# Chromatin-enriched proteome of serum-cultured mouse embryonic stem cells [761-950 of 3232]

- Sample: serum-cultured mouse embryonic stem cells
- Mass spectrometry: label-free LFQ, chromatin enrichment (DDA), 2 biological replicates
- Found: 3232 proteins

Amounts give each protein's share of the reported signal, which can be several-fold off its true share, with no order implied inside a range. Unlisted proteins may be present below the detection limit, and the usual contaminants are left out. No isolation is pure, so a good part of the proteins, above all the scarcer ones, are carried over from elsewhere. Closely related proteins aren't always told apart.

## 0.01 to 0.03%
Symbol	Protein id	Name	Known location
1810009A15Rik	Q9D937	Uncharacterized protein C11orf98 homolog	
Abt1	Q9QYL7	Activator of basal transcription 1	nucleus and nucleolus
Acta1	P68134	Actin, alpha skeletal muscle	cytoplasm and cytoskeleton
Ahnak	E9Q616	AHNAK nucleoprotein	
Anp32e	P97822	Acidic leucine-rich nuclear phosphoprotein 32 family member E	cytoplasm and nucleus
Arf5	P84084	ADP-ribosylation factor 5	Golgi and cytoplasm
Arhgdia	Q99PT1	Rho GDP-dissociation inhibitor 1	cytoplasm
Atad5	Q4QY64	ATPase family AAA domain-containing protein 5	nucleus
Atf7ip	Q7TT18	Activating transcription factor 7-interacting protein 1	nucleus
Atxn10	P28658	Ataxin-10	cytoplasm and perinuclear region
Aurkb	O70126	Aurora kinase B	nucleus and chromosome
Bccip	Q9CWI3	BRCA2 and CDKN1A-interacting protein	nucleus and cytoplasm
Blm	O88700	RecQ-like DNA helicase BLM	nucleus
Brca1	P48754	Breast cancer type 1 susceptibility protein homolog	nucleus and chromosome
Brd3	Q8K2F0	Bromodomain-containing protein 3	nucleus and chromosome
Btaf1	E9QAE3	B-TFIID TATA-box binding protein associated factor 1	
Bud31	Q6PGH1	Protein BUD31 homolog	nucleus
Canx	P35564	Calnexin	endoplasmic reticulum and mitochondrion
Cdc37	Q61081	Hsp90 co-chaperone Cdc37	cytoplasm
Cdkn2aip	Q8BI72	CDKN2A-interacting protein	nucleus and nucleoplasm
Cggbp1	Q8BHG9	CGG triplet repeat-binding protein 1	nucleus
Cnn3	Q9DAW9	Calponin-3	
Coil	Q5SU73	Coilin	nucleus and cajal body
Cpsf4	Q8BQZ5	Cleavage and polyadenylation specificity factor subunit 4	nucleus
Csnk2b	P67871	Casein kinase II subunit beta	nucleus
Cul2	Q9D4H8	Cullin-2	nucleus
Ddx19a	Q61655	ATP-dependent RNA helicase DDX19A	cytoplasm and nucleus
Ddx41	Q91VN6	Probable ATP-dependent RNA helicase DDX41	nucleus and cytoplasm
Ddx49	Q4FZF3	Probable ATP-dependent RNA helicase DDX49	nucleus and nucleolus
Dnmt3b	O88509	DNA (cytosine-5)-methyltransferase 3B	nucleus
Dppa2	Q9CWH0	Developmental pluripotency-associated protein 2	nucleus
Dst	H7BX73		
E9Q738	E9Q738		
Ect2	Q07139	Protein ECT2	nucleus and cytoplasm
Eef1g	Q9D8N0	Elongation factor 1-gamma	
Ehmt2	Q9Z148	Histone-lysine N-methyltransferase EHMT2	nucleus and chromosome
Ell	O08856	RNA polymerase II elongation factor ELL	nucleus and cajal body
Enox1	Q8BHR2	Ecto-NOX disulfide-thiol exchanger 1	cell membrane and secreted
Exosc9	Q9JHI7	Exosome complex component RRP45	cytoplasm and nucleus
Fsaf1	Q8CIL4	40S small subunit processome assembly factor 1	chromosome and nucleus
Gpatch4	Q3TFK5	G patch domain-containing protein 4	
Gtf3c3	Q3TMP1	General transcription factor IIIC, polypeptide 3	
H1-0	P10922	Histone H1.0	nucleus and chromosome
H2ac20/Hist2h2aa1	Q64523	Histone H2A type 2-C	nucleus and chromosome
Hnrnph3	D3YWT1	Heterogeneous nuclear ribonucleoprotein H3	
Hpf1	Q8CFE2	Histone PARylation factor 1	chromosome and nucleus
Hspa5	P20029	Endoplasmic reticulum chaperone BiP	endoplasmic reticulum and melanosome
Hspg2	Q05793	Basement membrane-specific heparan sulfate proteoglycan core protein	secreted and extracellular space
Imp3	Q921Y2	U3 small nucleolar ribonucleoprotein protein IMP3	nucleus and nucleolus
Imp4	Q8VHZ7	U3 small nucleolar ribonucleoprotein protein IMP4	nucleus and nucleolus
Ints7	Q7TQK1	Integrator complex subunit 7	nucleus and chromosome
Isg20l2	Q3U1G5	Interferon-stimulated 20 kDa exonuclease-like 2	nucleus and nucleolus
Isy1	Q69ZQ2	Pre-mRNA-splicing factor ISY1 homolog	nucleus
Kifc1	Q9QWT9	Kinesin-like protein KIFC1	nucleus and cytoplasm
Kri1	Q8VDQ9	Protein KRI1 homolog	
Krt18	P05784	Keratin, type I cytoskeletal 18	nucleus and cytoplasm
Lamc1	F8VQJ3	Laminin subunit gamma-1	
Lars1	Q8BMJ2	Leucine--tRNA ligase, cytoplasmic	cytoplasm
Lasp1	Q61792	LIM and SH3 domain protein 1	cytoplasm and cell cortex
Lrrc59	Q922Q8	Leucine-rich repeat-containing protein 59	microsome membrane and endoplasmic reticulum
Lta4h	P24527	Leukotriene A-4 hydrolase	cytoplasm
Mapk1	P63085	Mitogen-activated protein kinase 1	cytoplasm and cytoskeleton
Mcmbp	Q8R3C0	Mini-chromosome maintenance complex-binding protein	nucleus
Mnat1	P51949	CDK-activating kinase assembly factor MAT1	nucleus
Morc2a	Q69ZX6	ATPase MORC2A	nucleus and cytoplasm
Mre11	Q61216	Double-strand break repair protein MRE11	nucleus and chromosome
Myl12a	Q6ZWQ9	Myosin, light chain 12A, regulatory, non-sarcomeric	
Myl6	Q60605	Myosin light polypeptide 6	
Nbn	Q9R207	Nibrin	nucleus and chromosome
Ncapg	E9PWG6	Non-SMC condensin I complex, subunit G	
Ncaph	Q8C156	Condensin complex subunit 2	nucleus and cytoplasm
Ncoa3	O09000	Nuclear receptor coactivator 3	cytoplasm and nucleus
Ncor1	Q60974	Nuclear receptor corepressor 1	nucleus
Nelfa	Q8BG30	Negative elongation factor A	nucleus
Nfatc2ip	O09130	NFATC2-interacting protein	nucleus and cytoplasm
Nle1	Q8VEJ4	Notchless protein homolog 1	nucleus and nucleolus
Nol7	Q9D7Z3	U3 small nucleolar RNA-associated protein NOL7	nucleus and nucleolus
Nosip	Q9D6T0	Nitric oxide synthase-interacting protein	cytoplasm and nucleus
Nsfl1c	Q9CZ44	NSFL1 cofactor p47	nucleus and Golgi
Nudc	O35685	Nuclear migration protein nudC	cytoplasm and cytoskeleton
Nup37	Q9CWU9	Nucleoporin Nup37	chromosome and centromere
Nup98	Q6PFD9	Nuclear pore complex protein Nup98-Nup96	nucleus and nuclear pore complex
Nusap1	Q9ERH4	Nucleolar and spindle-associated protein 1	cytoplasm and nucleus
Orc2	Q60862	Origin recognition complex subunit 2	nucleus
Orc3	Q9JK30	Origin recognition complex subunit 3	nucleus and chromosome
Orc4	O88708	Origin recognition complex subunit 4	nucleus
Paics	Q9DCL9	Bifunctional phosphoribosylaminoimidazole carboxylase/phosphoribosylaminoimidazole succinocarboxamide synthetase	
Park7	Q99LX0	Parkinson disease protein 7 homolog	cell membrane and cytoplasm
Parn	Q8VDG3	Poly(A)-specific ribonuclease PARN	nucleus and cytoplasm
Pcf11	G3X9Z4	Pre-mRNA cleavage complex 2 protein Pcf11	nucleus
Pcm1	Q9R0L6	Pericentriolar material 1 protein	cytoplasm and cytoskeleton
Pcnp	Q6P8I4	PEST proteolytic signal-containing nuclear protein	nucleus
Phf6	Q9D4J7	PHD finger protein 6	nucleus and nucleolus
Phgdh	Q61753	D-3-phosphoglycerate dehydrogenase	
Polr1b	P70700	DNA-directed RNA polymerase I subunit RPA2	nucleus and nucleolus
Polr1g	Q76KJ5	DNA-directed RNA polymerase I subunit RPA34	nucleus and nucleolus
Ppil2	Q9D787	RING-type E3 ubiquitin-protein ligase PPIL2	nucleus
Ppil4	Q9CXG3	Peptidyl-prolyl cis-trans isomerase-like 4	nucleus
Ppp1cc	P63087	Serine/threonine-protein phosphatase PP1-gamma catalytic subunit	cytoplasm and nucleus
Ppp1r8	Q8R3G1	Nuclear inhibitor of protein phosphatase 1	nucleus
Prc1	G3UWQ7	Protein regulator of cytokinesis 1	
Prdx2	Q61171	Peroxiredoxin-2	cytoplasm
Prpf38b	Q80SY5	Pre-mRNA-splicing factor 38B	nucleus
Psmd2	Q8VDM4	26S proteasome non-ATPase regulatory subunit 2	
Psme3ip1	Q91WE2	PSME3-interacting protein	nucleus
Psmg1	Q9JK23	Proteasome assembly chaperone 1	cytoplasm and endoplasmic reticulum
Ptges3	Q9R0Q7	Prostaglandin E synthase 3	cytoplasm
Ptma	P26350	Prothymosin alpha	nucleus
Pus7	Q91VU7	Pseudouridylate synthase 7 homolog	nucleus
Q5QNV3	Q5QNV3		
Rab1a	P62821	Ras-related protein Rab-1A	Golgi and endoplasmic reticulum
Racgap1	Q9WVM1	Rac GTPase-activating protein 1	nucleus and cytoplasm
Rae1	Q8C570	mRNA export factor	cytoplasm and nucleus
Ranbp3	Q9CT10	Ran-binding protein 3	cytoplasm and nucleus
Rbm12	Q8R4X3	RNA-binding protein 12	nucleus
Rbm22	Q8BHS3	Pre-mRNA-splicing factor RBM22	nucleus and cytoplasm
Rbm6	Q3ULB0	RNA binding motif protein 6	
Rfc4	Q99J62	Replication factor C subunit 4	nucleus
Rnf20	Q5DTM8	E3 ubiquitin-protein ligase BRE1A	nucleus
Rpf1	Q7TND5	Ribosome production factor 1	nucleus and nucleolus
Rpl11	Q9CXW4	Large ribosomal subunit protein uL5	nucleus and nucleolus
Rpl14	Q9CR57	Large ribosomal subunit protein eL14	cytoplasm
Rpl18	P35980	Large ribosomal subunit protein eL18	cytoplasm and cytosol
Rpl27a	P14115	Large ribosomal subunit protein uL15	cytoplasm
Rpl30	P62889	Large ribosomal subunit protein eL30	cytoplasm
Rpl8	P62918	Large ribosomal subunit protein uL2	cytoplasm
Rpn1	Q91YQ5	Dolichyl-diphosphooligosaccharide--protein glycosyltransferase subunit 1	endoplasmic reticulum
Rprd1b	Q9CSU0	Regulation of nuclear pre-mRNA domain-containing protein 1B	nucleus
Rps6	P62754	Small ribosomal subunit protein eS6	cytoplasm and nucleus
Rps6ka1	P18653	Ribosomal protein S6 kinase alpha-1	nucleus and cytoplasm
Rps7	P62082	Small ribosomal subunit protein eS7	cytoplasm and cytoskeleton
Rrp15	Q9CYX7	RRP15-like protein	
Sap130	Q8BIH0	Histone deacetylase complex subunit SAP130	nucleus
Scaf8	Q6DID3	SR-related and CTD-associated factor 8	nucleus
Sde2	Q8K1J5	Splicing regulator SDE2	nucleus and cytoplasm
Setd1a	E9PYH6	Histone-lysine N-methyltransferase SETD1A	nucleus and chromosome
Setd2	E9Q5F9	Histone-lysine N-methyltransferase SETD2	nucleus and chromosome
Sf3b6	P59708	Splicing factor 3B subunit 6	nucleus
Sfn	O70456	14-3-3 protein sigma	cytoplasm and nucleus
Sfr1	Q8BP27	Swi5-dependent recombination DNA repair protein 1 homolog	nucleus
Slc4a1ap	E9PX68	Solute carrier family 4 (anion exchanger), member 1, adaptor protein	
Slx9	P58468	Ribosome biogenesis protein SLX9 homolog	nucleus and nucleolus
Smarcb1	Q9Z0H3	SWI/SNF-related matrix-associated actin-dependent regulator of chromatin subfamily B member 1	nucleus
Snrpb2	Q9CQI7	U2 small nuclear ribonucleoprotein B''	nucleus
Spag7	Q7TNE3	Sperm-associated antigen 7	nucleus
Srbd1	Q497V5	S1 RNA-binding domain-containing protein 1	
Srfbp1	Q9CZ91	Serum response factor-binding protein 1	cytoplasm and perinuclear region
St13	Q99L47	Hsc70-interacting protein	cytoplasm
Stag2	O35638	Cohesin subunit SA-2	nucleus and chromosome
Stat3	P42227	Signal transducer and activator of transcription 3	cytoplasm and nucleus
Strbp	Q91WM1	Spermatid perinuclear RNA-binding protein	cytoplasm and cytoskeleton
Sugp1	Q8CH02	SURP and G-patch domain-containing protein 1	nucleus
Tada3	Q8R0L9	Transcriptional adapter 3	nucleus
Tagln2	Q9WVA4	Transgelin-2	
Tcf20	Q9EPQ8	Transcription factor 20	nucleus
Thoc1	Q8R3N6	THO complex subunit 1	nucleus and nucleoplasm
Thumpd1	Q99J36	THUMP domain-containing protein 1	
Tjp1	B9EHJ3	Zona occludens protein 1	
Tjp2	Q9Z0U1	Tight junction protein 2	cell junction and adherens junction
Tle3	Q08122	Transducin-like enhancer protein 3	nucleus
Tln2	Q71LX4	Talin-2	cytoplasm and cell junction
Tmem209	Q8BRG8	Transmembrane protein 209	membrane and nucleus
Tpi1	P17751	Triosephosphate isomerase	cytoplasm
Tpm3	P21107	Tropomyosin alpha-3 chain	cytoplasm and cytoskeleton
Tpt1	P63028	Translationally-controlled tumor protein	cytoplasm
Trmt1	Q3TX08	tRNA (guanine(26)-N(2))-dimethyltransferase	mitochondrion and nucleus
Tubb2a	Q7TMM9	Tubulin beta-2A chain	cytoplasm and cytoskeleton
Txn	P10639	Thioredoxin	nucleus and cytoplasm
Txnl1	Q8CDN6	Thioredoxin-like protein 1	cytoplasm and nucleus
Ube2i	P63280	SUMO-conjugating enzyme UBC9	nucleus and cytoplasm
Ube2l3	P68037	Ubiquitin-conjugating enzyme E2 L3	nucleus and cytoplasm
Ube2m	P61082	NEDD8-conjugating enzyme Ubc12	
Ube4b	Q9ES00	Ubiquitin conjugation factor E4 B	cytoplasm and nucleus
Usp28	Q5I043	Ubiquitin carboxyl-terminal hydrolase 28	nucleus and nucleoplasm
Usp36	B1AQJ2	Ubiquitin carboxyl-terminal hydrolase 36	nucleus and nucleolus
Utp11	Q9CZJ1	Probable U3 small nucleolar RNA-associated protein 11	nucleus and nucleolus
Vcl	Q64727	Vinculin	cell membrane and cell junction
Wdr70	Q3TWF6	WD repeat-containing protein 70	
Wdr76	A6PWY4	WD repeat-containing protein 76	
Wiz	F6ZBR8	Widely-interspaced zinc finger motifs	
Xpo7	Q9EPK7	Exportin-7	cytoplasm and nucleus
Xpot	Q9CRT8	Exportin-T	nucleus and cytoplasm
Ybx1	P62960	Y-box-binding protein 1	cytoplasm and nucleus
Ywhag	P61982	14-3-3 protein gamma	cytoplasm and cytosol
Yy1	Q00899	Transcriptional repressor protein YY1	nucleus and cytoplasm
Zfp292	Q9Z2U2	Zinc finger protein 292	nucleus
Zmynd8	A2A483	Zinc finger, MYND-type containing 8	
Znf207	Q9JMD0	BUB3-interacting and GLEBS motif-containing protein ZNF207	nucleus and chromosome
Znf219	Q6IQX8	Zinc finger protein 219	nucleus
Znf532	Q6NXK2	Zinc finger protein 532	nucleus